# Arabidopsis thaliana PAC1, Proteasome subunit alpha type-4-A [O81148]

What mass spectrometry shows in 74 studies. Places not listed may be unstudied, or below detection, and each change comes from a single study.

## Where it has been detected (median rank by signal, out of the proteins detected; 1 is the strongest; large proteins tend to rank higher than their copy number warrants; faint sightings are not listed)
embryo; rank 100 of 1900 (1 study)
cell suspension culture; rank 440 of 4800 (1 study)
cultured cells; rank 430 of 3500 (3 studies, 420 to 620)
root; rank 510 of 4800 (7 studies, 200 to 1300)
seed; rank 300 of 1400 (3 studies, 290 to 380)
rosette; rank 510 of 3800 (3 studies, 460 to 1200)
dry seed; rank 470 of 2800 (1 study)
seedling; rank 640 of 3900 (20 studies, middle half 490 to 760)
mature pollen; rank 650 of 3700 (1 study)
shoot; rank 700 of 4100 (6 studies, 270 to 800)
whole plant; rank 900 of 4600 (5 studies, 600 to 1100)
leaf epidermis (Arabidopsis thaliana with Fusarium graminearum); rank 810 of 3600 (1 study)
leaf; rank 660 of 2300 (16 studies, middle half 610 to 820)
seedling (Arabidopsis thaliana with Actinacidiphila bryophytorum); rank 720 of 2400 (1 study)
seedling (Arabidopsis thaliana with Actinacidiphila cocklensis); rank 880 of 2400 (1 study)
leaf trichomes; rank 570 of 940 (1 study)
leaf epidermis; rank 1200 of 3700 (1 study)

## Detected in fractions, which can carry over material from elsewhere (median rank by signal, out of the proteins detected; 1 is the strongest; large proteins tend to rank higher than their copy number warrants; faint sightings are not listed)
seedling, culture medium; rank 170 of 950 (2 studies, 29 to 320)
hypocotyl, cytosol; rank 330 of 2900 (1 study)
leaf apoplast, apoplastic fluid (Arabidopsis thaliana with Albugo laibachii); rank 300 of 2000 (1 study)
cell suspension culture, soluble fraction; rank 540 of 6000 (1 study)
leaf apoplast, apoplastic fluid; rank 300 of 1800 (1 study)
leaf apoplast, apoplastic fluid (Arabidopsis thaliana with Albugo candida); rank 390 of 2000 (1 study)
seed, monosomes; rank 720 of 6300 (1 study)
leaf, membranes; rank 560 of 2600 (1 study)
cotyledon, soluble fraction; rank 470 of 1800 (1 study)
inflorescence, nuclei-enriched extract; rank 840 of 3200 (1 study)
chloroplasts; rank 1000 of 3700 (1 study)
seed, polysomes; rank 1600 of 5300 (1 study)

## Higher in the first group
Cvi-0 vs Col-0, imbibed seeds, monosomal fraction [seeds of Arabidopsis thaliana accession Cvi-0 vs seeds of Arabidopsis thaliana accession Col-0]: 2.2× (n=3)
Cvi-0 vs Col-0, imbibed seeds, polysomal fraction [seeds of Arabidopsis thaliana accession Cvi-0 vs seeds of Arabidopsis thaliana accession Col-0]: 2.5× (n=3)
gun1-101 clpc1 double mutant (20 days) vs wild type (11 days) [seedlings of Arabidopsis thaliana Col-0]: 1.7× (n=3)

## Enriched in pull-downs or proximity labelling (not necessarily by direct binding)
PAG1 pull-down vs untagged Col-0 control, both without ATP [affinity purifications from Arabidopsis thaliana seedlings]: 330× (n=3)
RPT4a pull-down vs untagged Col-0 control, both without ATP [affinity purifications from Arabidopsis thaliana seedlings]: 22× (n=3)
RPT4b pull-down vs untagged Col-0 control, both without ATP [affinity purifications from Arabidopsis thaliana seedlings]: 15× (n=3)
PAG1 pull-down vs untagged Col-0 control, both with ATP [affinity purifications from Arabidopsis thaliana seedlings]: 77× (n=3)
RPT4a pull-down vs untagged Col-0 control, both with ATP [affinity purifications from Arabidopsis thaliana seedlings]: 45× (n=3)
GFP-FREE1 pull-down vs GFP alone [anti-GFP pull-downs from Arabidopsis thaliana seedlings]: quantified only in GFP-FREE1 (n=3)
AP-3β-GFP pull-down vs GFP alone [anti-GFP pull-downs from 7-day-old Arabidopsis thaliana seedlings expressing AP-3β-GFP vs anti-GFP pull-downs from 7-day-old Arabidopsis thaliana seedlings expressing GFP]: quantified only in AP-3β-GFP (n=2)